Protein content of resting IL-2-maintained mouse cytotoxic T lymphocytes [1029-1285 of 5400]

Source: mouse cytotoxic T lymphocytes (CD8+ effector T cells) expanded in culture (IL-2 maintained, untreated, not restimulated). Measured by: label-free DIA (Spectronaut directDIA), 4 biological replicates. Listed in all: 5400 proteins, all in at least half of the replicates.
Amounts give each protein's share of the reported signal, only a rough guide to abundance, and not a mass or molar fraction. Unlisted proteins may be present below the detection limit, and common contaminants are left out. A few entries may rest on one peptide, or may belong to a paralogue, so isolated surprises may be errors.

| gene | protein name | share (ppm) |
| --- | --- | --- |
| Actl6a | Actin-like protein 6A | 110 |
| Mrto4 | mRNA turnover protein 4 homolog | 110 |
| Cdv3 | Protein CDV3 | 110 |
| Cast | Calpastatin | 110 |
| Scp2 | Sterol carrier protein 2 | 110 |
| Dnajb11 | DnaJ homolog subfamily B member 11 | 110 |
| Psme3 | Proteasome activator complex subunit 3 | 110 |
| Ssr1 | Translocon-associated protein subunit alpha | 110 |
| Sdhb | Succinate dehydrogenase [ubiquinone] iron-sulfur subunit, mitochondrial | 110 |
| Rbpj | Recombining binding protein suppressor of hairless | 110 |
| Otub1 | Ubiquitin thioesterase OTUB1 | 110 |
| Dnajc8 | DnaJ homolog subfamily C member 8 | 110 |
| Rttn | Rotatin | 110 |
| Dnm1l | Dynamin-1-like protein | 110 |
| Xrn2 | 5'-3' exoribonuclease 2 | 110 |
| Psip1 | PC4 and SFRS1-interacting protein | 110 |
| Adrm1 | Proteasomal ubiquitin receptor ADRM1 | 110 |
| Stxbp2 | Syntaxin-binding protein 2 | 110 |
| Ppp2r2a | Serine/threonine-protein phosphatase 2A 55 kDa regulatory subunit B alpha isoform | 110 |
| Psmb10 | Proteasome subunit beta type-10 | 110 |
| Atp5mg | ATP synthase F(0) complex subunit g, mitochondrial | 110 |
| Septin6 | Septin-6 | 110 |
| Tbc1d10c | Carabin | 110 |
| Helz2 | 3'-5' exoribonuclease HELZ2 | 110 |
| Grhpr | Glyoxylate reductase/hydroxypyruvate reductase | 110 |
| Rras2 | Ras-related protein R-Ras2 | 110 |
| Glg1 | Golgi apparatus protein 1 | 110 |
| Ppp1r7 | Protein phosphatase 1 regulatory subunit 7 | 110 |
| Cdk6 | Cyclin-dependent kinase 6 | 110 |
| Psph | Phosphoserine phosphatase | 110 |
| Clpx | ATP-dependent clpX-like chaperone, mitochondrial | 110 |
| Cmpk1 | UMP-CMP kinase | 110 |
| Rab5a | Ras-related protein Rab-5A | 110 |
| Impdh1 | Inosine-5'-monophosphate dehydrogenase 1 | 110 |
| Htt | Huntingtin | 110 |
| Ndrg1 | Protein NDRG1 | 110 |
| Birc6 | Dual E2 ubiquitin-conjugating enzyme/E3 ubiquitin-protein ligase BIRC6 | 110 |
| Cluh | Clustered mitochondria protein homolog | 110 |
| Glrx | Glutaredoxin-1 | 110 |
| Calu | Calumenin | 110 |
| Map2k2 | Dual specificity mitogen-activated protein kinase kinase 2 | 110 |
| Thumpd1 | THUMP domain-containing protein 1 | 100 |
| H2-Q7 | H-2 class I histocompatibility antigen, Q7 alpha chain | 100 |
| Ap2a2 | AP-2 complex subunit alpha-2 | 100 |
| Wdr43 | WD repeat-containing protein 43 | 100 |
| Dnajc9 | DnaJ homolog subfamily C member 9 | 100 |
| Rbm25 | RNA-binding protein 25 | 100 |
| Dis3 | Exosome complex exonuclease RRP44 | 100 |
| Acads | Short-chain specific acyl-CoA dehydrogenase, mitochondrial | 100 |
| Nckap1l | Nck-associated protein 1-like | 100 |
| Sfxn1 | Sideroflexin-1 | 100 |
| Rab5c | Ras-related protein Rab-5C | 100 |
| Atp2b1 | Plasma membrane calcium-transporting ATPase 1 | 100 |
| Rpl38 | Large ribosomal subunit protein eL38 | 100 |
| Usp39 | Ubiquitin carboxyl-terminal hydrolase 39 | 100 |
| Gsr | Glutathione reductase, mitochondrial | 100 |
| Gatad2a | Transcriptional repressor p66 alpha | 100 |
| Aco1 | Cytoplasmic aconitate hydratase | 100 |
| Gnas | Guanine nucleotide-binding protein G(s) subunit alpha isoforms short | 100 |
| Atp5mf | ATP synthase F(0) complex subunit f, mitochondrial | 100 |
| Slc25a24 | Mitochondrial adenyl nucleotide antiporter SLC25A24 | 100 |
| Arhgap1 | Rho GTPase-activating protein 1 | 100 |
| Hm13 | Signal peptide peptidase | 100 |
| Sting1 | Stimulator of interferon genes protein | 100 |
| Bdh1 | D-beta-hydroxybutyrate dehydrogenase, mitochondrial | 100 |
| Ppp6r1 | Serine/threonine-protein phosphatase 6 regulatory subunit 1 | 100 |
| Lyar | Cell growth-regulating nucleolar protein | 100 |
| Pabpn1 | Polyadenylate-binding protein 2 | 100 |
| Sun2 | SUN domain-containing protein 2 | 100 |
| Snw1 | SNW domain-containing protein 1 | 100 |
| Qdpr | Dihydropteridine reductase | 100 |
| Agps | Alkyldihydroxyacetonephosphate synthase, peroxisomal | 100 |
| Pik3ap1 | Phosphoinositide 3-kinase adapter protein 1 | 100 |
| Rfc2 | Replication factor C subunit 2 | 100 |
| Cpne1 | Copine-1 | 100 |
| Map2k1 | Dual specificity mitogen-activated protein kinase kinase 1 | 100 |
| Mcmbp | Mini-chromosome maintenance complex-binding protein | 100 |
| Mthfd2 | Bifunctional methylenetetrahydrofolate dehydrogenase/cyclohydrolase, mitochondrial | 100 |
| Sec61b | Protein transport protein Sec61 subunit beta | 99 |
| Copg2 | Coatomer subunit gamma-2 | 99 |
| Ptprcap | Protein tyrosine phosphatase receptor type C-associated protein | 99 |
| Idh3b | Isocitrate dehydrogenase | 99 |
| Pdhb | Pyruvate dehydrogenase E1 component subunit beta, mitochondrial | 99 |
| Pfdn6 | Prefoldin subunit 6 | 99 |
| Pitrm1 | Presequence protease, mitochondrial | 99 |
| Rbm17 | Splicing factor 45 | 98 |
| G3bp2 | Ras GTPase-activating protein-binding protein 2 | 98 |
| Kif11 | Kinesin-like protein KIF11 | 98 |
| Rpa2 | Replication protein A 32 kDa subunit | 98 |
| Sec31a | Protein transport protein Sec31A | 98 |
| Sart3 | Spliceosome associated factor 3, U4/U6 recycling protein | 98 |
| Sucla2 | Succinate--CoA ligase [ADP-forming] subunit beta, mitochondrial | 98 |
| Ubxn1 | UBX domain-containing protein 1 | 98 |
| Rap1gds1 | Rap1 GTPase-GDP dissociation stimulator 1 | 97 |
| Hmgn2 | Non-histone chromosomal protein HMG-17 | 97 |
| Bop1 | Ribosome biogenesis protein BOP1 | 97 |
| Sacm1l | Phosphatidylinositol-3-phosphatase SAC1 | 97 |
| Prpf31 | U4/U6 small nuclear ribonucleoprotein Prp31 | 96 |
| Nup107 | Nuclear pore complex protein Nup107 | 96 |
| Eif3k | Eukaryotic translation initiation factor 3 subunit K | 96 |
| Arid1a | AT-rich interactive domain-containing protein 1A | 96 |
| Sema4d | Semaphorin-4D | 96 |
| Psmd5 | 26S proteasome non-ATPase regulatory subunit 5 | 96 |
| Ncbp1 | Nuclear cap-binding protein subunit 1 | 96 |
| Ctps1 | CTP synthase 1 | 96 |
| Dynll1 | Dynein light chain 1, cytoplasmic | 96 |
| Lrrc47 | Leucine-rich repeat-containing protein 47 | 95 |
| Myg1 | MYG1 exonuclease | 95 |
| Nudt21 | Cleavage and polyadenylation specificity factor subunit 5 | 95 |
| Ddt | D-dopachrome decarboxylase | 95 |
| Slc25a11 | Mitochondrial 2-oxoglutarate/malate carrier protein | 95 |
| Trim25 | E3 ubiquitin/ISG15 ligase TRIM25 | 95 |
| Psmd8 | 26S proteasome non-ATPase regulatory subunit 8 | 95 |
| Nsdhl | Sterol-4-alpha-carboxylate 3-dehydrogenase, decarboxylating | 95 |
| Zc3hav1 | Zinc finger CCCH-type antiviral protein 1 | 95 |
| Sumo3 | Small ubiquitin-related modifier 3 | 95 |
| Cpsf6 | Cleavage and polyadenylation specificity factor subunit 6 | 94 |
| Naa50 | N-alpha-acetyltransferase 50 | 94 |
| Snx2 | Sorting nexin-2 | 94 |
| Fth1 | Ferritin heavy chain | 94 |
| Entpd1 | Ectonucleoside triphosphate diphosphohydrolase 1 | 94 |
| Rab14 | Ras-related protein Rab-14 | 94 |
| Tbcd | Tubulin-specific chaperone D | 94 |
| Spn | Leukosialin | 94 |
| Tbca | Tubulin-specific chaperone A | 94 |
| Cab39 | Calcium-binding protein 39 | 94 |
| Pfkfb3 | 6-phosphofructo-2-kinase/fructose-2,6-biphosphatase 3 | 93 |
| Padi2 | Protein-arginine deiminase type-2 | 93 |
| Smarcd2 | SWI/SNF-related matrix-associated actin-dependent regulator of chromatin subfamily D member 2 | 93 |
| Gtf2i | General transcription factor II-I | 93 |
| Chordc1 | Cysteine and histidine-rich domain-containing protein 1 | 93 |
| Dync1li1 | Cytoplasmic dynein 1 light intermediate chain 1 | 92 |
| Rab18 | Ras-related protein Rab-18 | 92 |
| Ncaph | Condensin complex subunit 2 | 92 |
| Gls | Glutaminase kidney isoform, mitochondrial | 92 |
| B2m | Beta-2-microglobulin | 92 |
| Slc4a1ap | Solute carrier family 4 (anion exchanger), member 1, adaptor protein | 91 |
| Wdr3 | WD repeat-containing protein 3 | 91 |
| Mad2l1 | Mitotic spindle assembly checkpoint protein MAD2A | 91 |
| Por | NADPH--cytochrome P450 reductase | 91 |
| Pls3 | Plastin-3 | 91 |
| RTRAF | RNA transcription, translation and transport factor protein | 91 |
| Sec22b | Vesicle-trafficking protein SEC22b | 91 |
| Rab1b | Ras-related protein Rab-1B | 91 |
| Hnrnpll | Heterogeneous nuclear ribonucleoprotein L-like | 91 |
| Bzw2 | eIF5-mimic protein 1 | 91 |
| Vat1 | Synaptic vesicle membrane protein VAT-1 homolog | 91 |
| Xpo5 | Exportin-5 | 91 |
| Ak3 | GTP:AMP phosphotransferase AK3, mitochondrial | 90 |
| Pbdc1 | Protein PBDC1 | 90 |
| Pgp | Glycerol-3-phosphate phosphatase | 90 |
| Ppp6r3 | Serine/threonine-protein phosphatase 6 regulatory subunit 3 | 90 |
| Rad21 | Double-strand-break repair protein rad21 homolog | 90 |
| Atp5me | ATP synthase F(0) complex subunit e, mitochondrial | 90 |
| Snx5 | Sorting nexin-5 | 90 |
| Ppp5c | Serine/threonine-protein phosphatase 5 | 90 |
| Pck2 | Phosphoenolpyruvate carboxykinase [GTP], mitochondrial | 89 |
| Nt5c | 5'(3')-deoxyribonucleotidase, cytosolic type | 89 |
| Nub1 | NEDD8 ultimate buster 1 | 89 |
| Ccar1 | Cell division cycle and apoptosis regulator protein 1 | 89 |
| Cul3 | Cullin-3 | 89 |
| Lag3 | Lymphocyte activation gene 3 protein | 89 |
| Atp2a3 | Sarcoplasmic/endoplasmic reticulum calcium ATPase 3 | 89 |
| Gmfg | Glia maturation factor gamma | 89 |
| Cyfip2 | Cytoplasmic FMR1-interacting protein 2 | 89 |
| Cstf2 | Cleavage stimulation factor subunit 2 | 89 |
| Rsu1 | Ras suppressor protein 1 | 88 |
| Stk10 | Serine/threonine-protein kinase 10 | 88 |
| Cbfb | Core-binding factor subunit beta | 88 |
| Ubr5 | E3 ubiquitin-protein ligase UBR5 | 88 |
| Nxf1 | Nuclear RNA export factor 1 | 88 |
| Erp29 | Endoplasmic reticulum resident protein 29 | 88 |
| Acta1 | Actin, alpha skeletal muscle | 88 |
| Polr3f | DNA-directed RNA polymerase III subunit RPC6 | 88 |
| Pdap1 | 28 kDa heat- and acid-stable phosphoprotein | 88 |
| Anxa1 | Annexin A1 | 88 |
| Atp5if1 | ATPase inhibitor, mitochondrial | 87 |
| Cherp | Calcium homeostasis endoplasmic reticulum protein | 87 |
| Tbcb | Tubulin-folding cofactor B | 87 |
| Gtpbp1 | GTP-binding protein 1 | 87 |
| Selenbp1 | Methanethiol oxidase | 87 |
| Trpv2 | Transient receptor potential cation channel subfamily V member 2 | 87 |
| Gemin5 | Gem-associated protein 5 | 87 |
| Luc7l2 | Putative RNA-binding protein Luc7-like 2 | 86 |
| Stk24 | Serine/threonine-protein kinase 24 | 86 |
| Vbp1 | Prefoldin subunit 3 | 86 |
| Def6 | Differentially expressed in FDCP 6 | 86 |
| Rfc5 | Replication factor C subunit 5 | 85 |
| Anxa4 | Annexin A4 | 85 |
| Lsm2 | U6 snRNA-associated Sm-like protein LSm2 | 85 |
| Cope | Coatomer subunit epsilon | 85 |
| Dlst | Dihydrolipoyllysine-residue succinyltransferase component of 2-oxoglutarate dehydrogenase complex, mitochondrial | 85 |
| Smarcc2 | SWI/SNF complex subunit SMARCC2 | 84 |
| Aifm1 | Apoptosis-inducing factor 1, mitochondrial | 84 |
| Ipo4 | Importin-4 | 84 |
| Coro2a | Coronin-2A | 84 |
| Actr1b | Beta-centractin | 84 |
| Tial1 | Nucleolysin TIAR | 83 |
| Tnfrsf9 | Tumor necrosis factor receptor superfamily member 9 | 83 |
| Prkacb | cAMP-dependent protein kinase catalytic subunit beta | 83 |
| Rab21 | Ras-related protein Rab-21 | 83 |
| Sf3b4 | Splicing factor 3B subunit 4 | 83 |
| Gzme | Granzyme E | 83 |
| Iars2 | Isoleucine--tRNA ligase, mitochondrial | 83 |
| Riox2 | Ribosomal oxygenase 2 | 83 |
| Parvg | Gamma-parvin | 83 |
| Cmas | N-acylneuraminate cytidylyltransferase | 82 |
| Lsm8 | U6 snRNA-associated Sm-like protein LSm8 | 82 |
| Psmb6 | Proteasome subunit beta type-6 | 82 |
| U2surp | U2 snRNP-associated SURP motif-containing protein | 82 |
| Cd8b | T-cell surface glycoprotein CD8 beta chain | 82 |
| Prpf40a | Pre-mRNA-processing factor 40 homolog A | 82 |
| Mta3 | Metastasis-associated protein MTA3 | 82 |
| Hectd1 | E3 ubiquitin-protein ligase HECTD1 | 82 |
| Fkbp2 | Peptidyl-prolyl cis-trans isomerase FKBP2 | 82 |
| Srprb | Signal recognition particle receptor subunit beta | 81 |
| Nup160 | Nuclear pore complex protein Nup160 | 81 |
| Drg1 | Developmentally-regulated GTP-binding protein 1 | 81 |
| Hmga1 | High mobility group protein HMG-I/HMG-Y | 81 |
| Hmox2 | Heme oxygenase 2 | 81 |
| Tmx3 | Protein disulfide-isomerase TMX3 | 81 |
| Snrpg | Small nuclear ribonucleoprotein G | 81 |
| Cd3e | T-cell surface glycoprotein CD3 epsilon chain | 81 |
| Runx3 | Runt-related transcription factor 3 | 81 |
| Srsf5 | Serine/arginine-rich splicing factor 5 | 81 |
| Sp110 | Sp110 nuclear body protein | 81 |
| Drg2 | Developmentally-regulated GTP-binding protein 2 | 81 |
| Pkn1 | Serine/threonine-protein kinase N1 | 81 |
| Pes1 | Pescadillo homolog | 81 |
| Kif2a | Kinesin-like protein KIF2A | 81 |
| Stk26 | Serine/threonine-protein kinase 26 | 81 |
| Psmb9 | Proteasome subunit beta type-9 | 80 |
| Rfc3 | Replication factor C subunit 3 | 80 |
| Cstf3 | Cleavage stimulation factor subunit 3 | 80 |
| Ap1g1 | AP-1 complex subunit gamma-1 | 80 |
| Akr1a1 | Aldo-keto reductase family 1 member A1 | 80 |
| Snrnp40 | U5 small nuclear ribonucleoprotein 40 kDa protein | 80 |
| Sympk | Symplekin | 80 |
| Phpt1 | 14 kDa phosphohistidine phosphatase | 80 |
| Xpot | Exportin-T | 80 |
| Fkbp8 | Peptidyl-prolyl cis-trans isomerase FKBP8 | 80 |
| Ttll12 | Tubulin--tyrosine ligase-like protein 12 | 80 |
| Stk39 | STE20/SPS1-related proline-alanine-rich protein kinase | 80 |
| Kbtbd11 | Kelch repeat and BTB domain-containing protein 11 | 79 |
| Bcat2 | Branched-chain-amino-acid aminotransferase, mitochondrial | 79 |
| Ogfr | Opioid growth factor receptor | 79 |
| Banf1 | Barrier-to-autointegration factor | 79 |
| Ptms | Parathymosin | 79 |
| Hnrnpdl | Heterogeneous nuclear ribonucleoprotein D-like | 79 |
| Cdk2 | Cyclin-dependent kinase 2 | 79 |
| Srpk1 | SRSF protein kinase 1 | 79 |
| Rps6ka1 | Ribosomal protein S6 kinase alpha-1 | 79 |
| Copz1 | Coatomer subunit zeta-1 | 79 |
| Cyfip1 | Cytoplasmic FMR1-interacting protein 1 | 79 |
| Pds5b | Sister chromatid cohesion protein PDS5 homolog B | 79 |
| Gpx4 | Phospholipid hydroperoxide glutathione peroxidase GPX4 | 79 |
| H1-0 | Histone H1.0 | 79 |